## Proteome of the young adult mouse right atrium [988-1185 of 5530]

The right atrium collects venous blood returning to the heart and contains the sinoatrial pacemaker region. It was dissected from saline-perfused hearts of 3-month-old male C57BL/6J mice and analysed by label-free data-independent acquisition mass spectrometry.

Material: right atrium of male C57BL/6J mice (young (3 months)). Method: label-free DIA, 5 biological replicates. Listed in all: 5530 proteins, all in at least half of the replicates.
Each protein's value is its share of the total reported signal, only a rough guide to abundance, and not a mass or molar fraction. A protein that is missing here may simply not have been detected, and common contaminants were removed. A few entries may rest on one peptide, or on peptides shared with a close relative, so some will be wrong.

rank	gene_name	accession	description	abundance (ppm)	found_in
988	Hyou1	Q9JKR6	Hypoxia up-regulated protein 1	73	5/5
989	Zcwpw1	Q6IR42	Zinc finger CW-type PWWP domain protein 1	73	5/5
990	Eif3a	P23116	Eukaryotic translation initiation factor 3 subunit A	73	5/5
991	Cyb5r1	Q9DB73	NADH-cytochrome b5 reductase 1	72	5/5
992	Psma3	O70435	Proteasome subunit alpha type-3	72	5/5
993	P06330	P06330	Ig heavy chain V region AC38 205.12	72	5/5
994	Ucp1	P12242	Mitochondrial brown fat uncoupling protein 1	72	4/5
995	Apmap	Q9D7N9	Adipocyte plasma membrane-associated protein	72	5/5
996	Hnrnpc	Q9Z204	Heterogeneous nuclear ribonucleoproteins C1/C2	72	5/5
997	Mrps34	Q9JIK9	Small ribosomal subunit protein mS34	72	5/5
998	Cav2	Q9WVC3	Caveolin-2	71	5/5
999	Bcap31	Q61335	B-cell receptor-associated protein 31	71	5/5
1000	Gmps	Q3THK7	GMP synthase [glutamine-hydrolyzing]	71	5/5
1001	Ank2	Q8C8R3	Ankyrin-2	71	5/5
1002	Abhd16a	Q9Z1Q2	Phosphatidylserine lipase ABHD16A	71	5/5
1003	Aldh9a1	Q9JLJ2	4-trimethylaminobutyraldehyde dehydrogenase	71	5/5
1004	Dnajc19	Q9CQV7	Mitochondrial import inner membrane translocase subunit TIM14	71	5/5
1005	Acacb	E9Q4Z2	Acetyl-CoA carboxylase 2	71	5/5
1006	Arcn1	Q5XJY5	Coatomer subunit delta	71	5/5
1007	Msi2	Q920Q6	RNA-binding protein Musashi homolog 2	71	5/5
1008	Pfkfb2	P70265	6-phosphofructo-2-kinase/fructose-2,6-bisphosphatase 2	71	5/5
1009	Mcts1	Q9DB27	Malignant T-cell-amplified sequence 1	71	5/5
1010	Pfkp	Q9WUA3	ATP-dependent 6-phosphofructokinase, platelet type	70	5/5
1011	Mrps2	Q924T2	Small ribosomal subunit protein uS2m	70	5/5
1012	Ubxn1	Q922Y1	UBX domain-containing protein 1	70	5/5
1013	Cfh	P06909	Complement factor H	70	5/5
1014	Mvp	Q9EQK5	Major vault protein	70	5/5
1015	Smtn	Q921U8	Smoothelin	70	5/5
1016	Lasp1	Q61792	LIM and SH3 domain protein 1	70	5/5
1017	Fahd2a	Q3TC72	Oxaloacetate tautomerase Fahd2a, mitochondrial	70	5/5
1018	Nars1	Q8BP47	Asparagine--tRNA ligase, cytoplasmic	70	5/5
1019	Btf3l4	Q9CQH7	Transcription factor BTF3 homolog 4	70	5/5
1020	Rpl18a	P62717	Large ribosomal subunit protein eL20	70	5/5
1021	Rdh14	Q9ERI6	Retinol dehydrogenase 14	70	5/5
1022	Akr1a1	Q9JII6	Aldo-keto reductase family 1 member A1	69	5/5
1023	Prkaa2	Q8BRK8	5'-AMP-activated protein kinase catalytic subunit alpha-2	69	5/5
1024	Qars1	Q8BML9	Glutamine--tRNA ligase	69	5/5
1025	Slc25a22	Q9D6M3	Mitochondrial glutamate carrier 1	69	5/5
1026	Dhrs11	Q3U0B3	Dehydrogenase/reductase SDR family member 11	69	5/5
1027	Slc4a1	P04919	Band 3 anion transport protein	69	5/5
1028	Mfap2	P55002	Microfibrillar-associated protein 2	69	5/5
1029	Psme2	P97372	Proteasome activator complex subunit 2	69	5/5
1030	Slc25a31	Q3V132	ADP/ATP translocase 4	69	5/5
1031	Snd1	Q78PY7	Staphylococcal nuclease domain-containing protein 1	69	5/5
1032	Septin7	O55131	Septin-7	69	5/5
1033	Hspa2	P17156	Heat shock-related 70 kDa protein 2	69	5/5
1034	Rps3a	P97351	Small ribosomal subunit protein eS1	68	5/5
1035	Hdlbp	Q8VDJ3	Vigilin	68	5/5
1036	Cnn2	Q08093	Calponin-2	68	5/5
1037	Eef1d	P57776	Elongation factor 1-delta	68	5/5
1038	Psmb3	Q9R1P1	Proteasome subunit beta type-3	68	5/5
1039	Lin7c	O88952	Protein lin-7 homolog C	68	5/5
1040	Ufd1	P70362	Ubiquitin recognition factor in ER-associated degradation protein 1	68	5/5
1041	Kras	P32883	GTPase KRas	68	5/5
1042	Epb41l2	O70318	Band 4.1-like protein 2	68	5/5
1043	Lims2	Q91XD2	LIM and senescent cell antigen-like-containing domain protein 2	68	5/5
1044	Memo1	Q91VH6	Protein MEMO1	68	5/5
1045	Sacm1l	Q9EP69	Phosphatidylinositol-3-phosphatase SAC1	68	5/5
1046	Hdgf	P51859	Hepatoma-derived growth factor	67	5/5
1047	Mrpl18	Q9CQL5	Large ribosomal subunit protein uL18m	67	5/5
1048	Coro6	Q920M5	Coronin-6	67	5/5
1049	Prps1	Q9D7G0	Ribose-phosphate pyrophosphokinase 1	67	5/5
1050	Ctnna3	Q65CL1	Catenin alpha-3	67	5/5
1051	Col5a2	Q3U962	Collagen alpha-2(V) chain	67	5/5
1052	Cygb	Q9CX80	Cytoglobin	67	5/5
1053	Thbs1	P35441	Thrombospondin-1	67	5/5
1054	Akt2	Q60823	RAC-beta serine/threonine-protein kinase	67	5/5
1055	Snx2	Q9CWK8	Sorting nexin-2	67	5/5
1056	Oxsm	Q9D404	3-oxoacyl-[acyl-carrier-protein] synthase, mitochondrial	67	5/5
1057	Pgrmc2	Q80UU9	Membrane-associated progesterone receptor component 2	67	5/5
1058	Dut	Q9CQ43	Deoxyuridine 5'-triphosphate nucleotidohydrolase	66	5/5
1059	Nfib	P97863	Nuclear factor 1 B-type	66	5/5
1060	Sec11a	Q9R0P6	Signal peptidase complex catalytic subunit SEC11A	66	5/5
1061	Eif4b	Q8BGD9	Eukaryotic translation initiation factor 4B	66	5/5
1062	Ddb1	Q3U1J4	DNA damage-binding protein 1	66	5/5
1063	F2	P19221	Prothrombin	66	5/5
1064	Pf4	Q9Z126	Platelet factor 4	66	5/5
1065	Lbr	Q3U9G9	Delta(14)-sterol reductase LBR	66	5/5
1066	Psma2	P49722	Proteasome subunit alpha type-2	66	5/5
1067	Mapk12	O08911	Mitogen-activated protein kinase 12	66	5/5
1068	Tmem11	Q8BK08	Transmembrane protein 11, mitochondrial	66	5/5
1069	Blvra	Q9CY64	Biliverdin reductase A	65	5/5
1070	Spryd4	Q91WK1	SPRY domain-containing protein 4	65	5/5
1071	Abcd3	P55096	ATP-binding cassette sub-family D member 3	65	5/5
1072	Nedd4	P46935	E3 ubiquitin-protein ligase NEDD4	65	5/5
1073	Atp6v1e1	P50518	V-type proton ATPase subunit E 1	65	5/5
1074	Sec61b	Q9CQS8	Protein transport protein Sec61 subunit beta	65	5/5
1075	Cryz	P47199	Quinone oxidoreductase	64	5/5
1076	Cpt1a	P97742	Carnitine O-palmitoyltransferase 1, liver isoform	64	5/5
1077	Luc7l2	Q7TNC4	Putative RNA-binding protein Luc7-like 2	64	5/5
1078	Eif4g1	Q6NZJ6	Eukaryotic translation initiation factor 4 gamma 1	64	5/5
1079	Snx3	O70492	Sorting nexin-3	64	5/5
1080	Rtn2	O70622	Reticulon-2	64	5/5
1081	Dctn1	O08788	Dynactin subunit 1	64	5/5
1082	Plpp3	Q99JY8	Phospholipid phosphatase 3	64	5/5
1083	Mrpl45	Q9D0Q7	Large ribosomal subunit protein mL45	64	5/5
1084	Txn	P10639	Thioredoxin	64	5/5
1085	Serhl	Q9EPB5	Serine hydrolase-like protein	64	5/5
1086	Mrps30	Q9D0G0	Large ribosomal subunit protein mL65	64	5/5
1087	Glo1	Q9CPU0	Lactoylglutathione lyase	64	5/5
1088	Mipep	A6H611	Mitochondrial intermediate peptidase	64	5/5
1089	Lars1	Q8BMJ2	Leucine--tRNA ligase, cytoplasmic	64	5/5
1090	Cr1l	Q64735	Complement component receptor 1-like protein	64	5/5
1091	Hint1	P70349	Adenosine 5'-monophosphoramidase HINT1	63	5/5
1092	Pitpnb	P53811	Phosphatidylinositol transfer protein beta isoform	63	5/5
1093	Ppp1r12a	Q9DBR7	Protein phosphatase 1 regulatory subunit 12A	63	5/5
1094	Rpsa	P14206	Small ribosomal subunit protein uS2	63	5/5
1095	Poldip2	Q91VA6	Polymerase delta-interacting protein 2	63	5/5
1096	Macroh2a2	Q8CCK0	Core histone macro-H2A.2	63	5/5
1097	Cops3	O88543	COP9 signalosome complex subunit 3	63	5/5
1098	Afg1l	Q3V384	AFG1-like ATPase	63	5/5
1099	Mrpl22	Q8BU88	Large ribosomal subunit protein uL22m	62	5/5
1100	Fbp2	P70695	Fructose-1,6-bisphosphatase isozyme 2	62	5/5
1101	Usp14	Q9JMA1	Ubiquitin carboxyl-terminal hydrolase 14	62	5/5
1102	Slmap	Q3URD3	Sarcolemmal membrane-associated protein	62	5/5
1103	Rpl39	P62892	Large ribosomal subunit protein eL39	62	5/5
1104	Nsf	P46460	Vesicle-fusing ATPase	62	5/5
1105	Rpl38	Q9JJI8	Large ribosomal subunit protein eL38	62	5/5
1106	Dnajc11	Q5U458	DnaJ homolog subfamily C member 11	62	5/5
1107	Ganab	Q8BHN3	Neutral alpha-glucosidase AB	62	5/5
1108	Serpina1b	P22599	Alpha-1-antitrypsin 1-2	62	5/5
1109	Cse1l	Q9ERK4	Exportin-2	61	5/5
1110	Coro1c	Q9WUM4	Coronin-1C	61	5/5
1111	Ptbp1	P17225	Polypyrimidine tract-binding protein 1	61	5/5
1112	Arhgap1	Q5FWK3	Rho GTPase-activating protein 1	61	5/5
1113	Lamp1	P11438	Lysosome-associated membrane glycoprotein 1	61	5/5
1114	Oplah	Q8K010	5-oxoprolinase	61	5/5
1115	Timm23	Q9WTQ8	Mitochondrial import inner membrane translocase subunit Tim23	61	5/5
1116	Trim28	Q62318	Transcription intermediary factor 1-beta	61	5/5
1117	Tmed9	Q99KF1	Transmembrane emp24 domain-containing protein 9	61	5/5
1118	Ppp3ca	P63328	Protein phosphatase 3 catalytic subunit alpha	61	5/5
1119	Abracl	Q4KML4	Costars family protein ABRACL	61	5/5
1120	Dync1li1	Q8R1Q8	Cytoplasmic dynein 1 light intermediate chain 1	61	5/5
1121	Ap2s1	P62743	AP-2 complex subunit sigma	61	5/5
1122	Slc25a1	Q8JZU2	Tricarboxylate transport protein, mitochondrial	61	5/5
1123	Mmaa	Q8C7H1	Methylmalonic aciduria type A homolog, mitochondrial	61	5/5
1124	Mapk3	Q63844	Mitogen-activated protein kinase 3	61	5/5
1125	U2af1	Q9D883	Splicing factor U2AF 35 kDa subunit	61	5/5
1126	Rbmxl1	Q91VM5	RNA binding motif protein, X-linked-like-1	60	5/5
1127	Pak2	Q8CIN4	Serine/threonine-protein kinase PAK 2	60	5/5
1128	Tpd52l2	Q9CYZ2	Tumor protein D54	60	5/5
1129	Svil	Q8K4L3	Supervillin	60	5/5
1130	Timm21	Q8CCM6	Mitochondrial import inner membrane translocase subunit Tim21	60	5/5
1131	Cars2	Q8BYM8	Probable cysteine--tRNA ligase, mitochondrial	60	5/5
1132	Comtd1	Q8BIG7	Catechol O-methyltransferase domain-containing protein 1	60	5/5
1133	Mfge8	P21956	Lactadherin	60	5/5
1134	Myo18a	Q9JMH9	Unconventional myosin-XVIIIa	60	5/5
1135	Ethe1	Q9DCM0	Persulfide dioxygenase ETHE1, mitochondrial	60	5/5
1136	Itga7	Q61738	Integrin alpha-7	59	5/5
1137	Trnt1	Q8K1J6	CCA tRNA nucleotidyltransferase 1, mitochondrial	59	5/5
1138	Rps15	P62843	Small ribosomal subunit protein uS19	59	5/5
1139	Vps4a	Q8VEJ9	Vacuolar protein sorting-associated protein 4A	59	5/5
1140	Fah	P35505	Fumarylacetoacetase	59	5/5
1141	Mecr	Q9DCS3	Enoyl-[acyl-carrier-protein] reductase, mitochondrial	59	5/5
1142	Sgca	P82350	Alpha-sarcoglycan	59	5/5
1143	Reep5	Q60870	Receptor expression-enhancing protein 5	59	5/5
1144	Iars1	Q8BU30	Isoleucine--tRNA ligase, cytoplasmic	59	5/5
1145	Ap1b1	O35643	AP-1 complex subunit beta-1	59	5/5
1146	Qki	Q9QYS9	KH domain-containing RNA-binding protein QKI	58	5/5
1147	Mrpl28	Q9D1B9	Large ribosomal subunit protein bL28m	58	5/5
1148	Rnpep	Q8VCT3	Aminopeptidase B	58	5/5
1149	Mapk1	P63085	Mitogen-activated protein kinase 1	58	5/5
1150	Eif3b	Q8JZQ9	Eukaryotic translation initiation factor 3 subunit B	58	5/5
1151	Plcd1	Q8R3B1	1-phosphatidylinositol 4,5-bisphosphate phosphodiesterase delta-1	58	5/5
1152	Adss1	P28650	Adenylosuccinate synthetase isozyme 1	58	5/5
1153	Fitm1	Q91V79	Fat storage-inducing transmembrane protein 1	58	5/5
1154	Vars1	Q9Z1Q9	Valine--tRNA ligase	58	5/5
1155	Lancl1	O89112	Glutathione S-transferase LANCL1	58	5/5
1156	Ifitm3	Q9CQW9	Interferon-induced transmembrane protein 3	58	5/5
1157	Cebpzos	Q8BTE5	Protein CEBPZOS	58	5/5
1158	Tars1	Q9D0R2	Threonine--tRNA ligase 1, cytoplasmic	58	5/5
1159	Aldh1a1	P24549	Aldehyde dehydrogenase 1A1	58	5/5
1160	Arl3	Q9WUL7	ADP-ribosylation factor-like protein 3	58	5/5
1161	Syngr1	O55100	Synaptogyrin-1	58	5/5
1162	Ccdc141	E9Q8Q6	Coiled-coil domain-containing protein 141	58	5/5
1163	Abcb7	Q61102	Iron-sulfur clusters transporter ABCB7, mitochondrial	57	5/5
1164	Eif5	P59325	Eukaryotic translation initiation factor 5	57	5/5
1165	Col14a1	Q80X19	Collagen alpha-1(XIV) chain	57	5/5
1166	G3bp1	P97855	Ras GTPase-activating protein-binding protein 1	57	5/5
1167	Bpnt1	Q9Z0S1	3'(2'),5'-bisphosphate nucleotidase 1	57	5/5
1168	Timm50	Q9D880	Mitochondrial import inner membrane translocase subunit TIM50	57	5/5
1169	Rtn3	Q9ES97	Reticulon-3	57	5/5
1170	Manf	Q9CXI5	Mesencephalic astrocyte-derived neurotrophic factor	56	5/5
1171	Snu13	Q9D0T1	NHP2-like protein 1	56	5/5
1172	Capg	P24452	Macrophage-capping protein	56	5/5
1173	Uri1	Q3TLD5	Unconventional prefoldin RPB5 interactor	56	5/5
1174	Hnrnph1	O35737	Heterogeneous nuclear ribonucleoprotein H	56	5/5
1175	Sumo2	P61957	Small ubiquitin-related modifier 2	56	5/5
1176	Amacr	O09174	Alpha-methylacyl-CoA racemase	56	5/5
1177	Myh14	Q6URW6	Myosin-14	56	5/5
1178	Dctn3	Q9Z0Y1	Dynactin subunit 3	56	5/5
1179	Dcakd	Q8BHC4	Dephospho-CoA kinase domain-containing protein	56	5/5
1180	Sntb2	Q61235	Beta-2-syntrophin	56	5/5
1181	Cmpk2	Q3U5Q7	UMP-CMP kinase 2, mitochondrial	56	5/5
1182	Dap3	Q9ER88	Small ribosomal subunit protein mS29	56	5/5
1183	Tmem143	Q8VD26	Transmembrane protein 143	56	5/5
1184	Tmx2	Q9D710	Thioredoxin-related transmembrane protein 2	56	5/5
1185	Acsf2	Q8VCW8	Medium-chain acyl-CoA ligase ACSF2, mitochondrial	56	5/5